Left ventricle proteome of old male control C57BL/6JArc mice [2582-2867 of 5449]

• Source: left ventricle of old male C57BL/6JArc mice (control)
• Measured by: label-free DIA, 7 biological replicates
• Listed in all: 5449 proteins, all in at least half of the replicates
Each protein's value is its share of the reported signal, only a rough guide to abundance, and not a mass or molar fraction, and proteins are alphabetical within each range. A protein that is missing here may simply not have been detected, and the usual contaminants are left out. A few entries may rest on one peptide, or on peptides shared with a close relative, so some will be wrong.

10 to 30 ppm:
Aars2; Abraxas2; Acot11; Acox3; Acss2; Actl6a; Adi1; Adprs; Afm; Agpat2; Agt; Akt2; Ankh; Ap1g1; Api5; Apod; Arfgef2; Arhgap1; Arl3; Armc10.
Asl; Ass1; Atg16l1; Atl2; Atp6v1c1; Atp6v1f; Atp8a1; Atxn10; Bicd2; Bst2; Btf3; Bzw1; C5; Cacybp; Cars1; Cbx3; Cd163; Cd5l; Ceacam1; Celf2.
Chmp1a; Chordc1; Clasp2; Cnst; Col5a2; Cope; Copz1; Coro7; Cpne1; Crbn; Csrp2; Ctsz; Cul3; Cyct; Cyp2u1; Dcaf7; Dcaf8; Dcun1d4; Ddah1; Dennd4c.
Dffa; Dmpk; Dnajc3; Dnajc30; Dnajc8; Dnm1; Dop1a; Dpm1; Dusp23; Ecm1; Efemp1; Enah; Epn1; Erap1; Erh; F10; F11r; F9; Faf2; Fam234a.
Fbxo6; Fdps; Fmo5; Fnta; Fv1; Fxr2; Fyn; G0s2; Gapvd1; Glrx2; Gmpr2; Gnb3; Gphn; Gucy1b1; H3c1/H3c2; Hnrnpdl; Hopx; Hspa1b/Hspa1a; Hspa2; Icam2.
Ift70a1; Igbp1; Ilvbl; Insr; Itpr2; Jagn1; Kank3; Kif13a; Kifbp; Klhl31; L3hypdh; Larp1; Lsm7; Lyrm2; Manf; Map2k2; Map2k3; Mapk12; Mapk9; Mcu.
Metap1d; Mettl26; Mia3; Miga2; Mindy1; Mmrn2; Mocs3; Mospd1; Mpp1; Mrpl30; Mrpl42; Mrps12; Mrps2; Mrps33; Mtpap; Mul1; Myl4; Myo1d; Myof; Nckap1.
Ncstn; Ndufaf6; Nisch; Nop56; Nrbp2; Nt5c1a; Nup93; Oga; Osgep; Ostc; Otud4; Parp1; Pbxip1; Pcp4l1; Pdlim7; Pdxdc1; Pea15; Penk; Pet100; Pex14.
Pfdn5; Pggt1b; Phkg1; Pip4p2; Pithd1; Pitpnb; Pkp4; Plbd1; Pnpo; Postn; Ppfibp1; Ppm1f; Ppm1g; Ppp2cb; Ppp3cb; Ppp6c; Prkacb; Prkg1; Prrc2b; Prune2.
Psmb8; Ptma; Ptms; Pycard; Qsox1; Rab9a; Rabggtb; Rad50; Rap2c; Rbp4; Rcn1; Rfk; Rgn; Rhob; Rilp; Rmdn3; Rnf123; Rock2; Rprd1b; Ruvbl1.
Safb; Sap18; Sbf1; Scrn1; Sdhaf2; Sec16a; Sec23ip; Selenot; Serpina3n; Sf3a1; Sgpl1; Shank3; Sik3; Slain2; Slc25a10; Slc25a35; Slc28a2; Slc4a3; Smap2; Smc1a.
Smtn; Snap23; Snca; Snrpa; Snrpa1; Snx12; Snx5; Specc1l; Sqstm1; Sra1; Srp54; Srp9; Srrt; Stat1; Steap3; Strn; Stt3b; Stx8; Stxbp3; Syne3.
Tacc1; Tapbp; Tapt1; Tars3; Tbcc; TCAIM; Tcea1; Tcof1; Tcp11l2; Tfb1m; Thnsl1; Thrap3; Thtpa; Timm10b; Tm9sf4; Tmem135; Tmem167a; Tmem242; Tmem41b; Tnfaip8.
Trak1; Trappc2; Trappc6b; Tsr1; Tstd3; Ttll12; Tuba3a; Tubb6; Txndc5; U2af1; Ubac1; Ubap2l; Ube2b; Ubl4a; Ubl5; Ublcp1; Uqcr11; Urod; Usp15; Usp4.
Usp7; Vamp5; Wasf2; Wipi2; Wwp1; Ythdf3.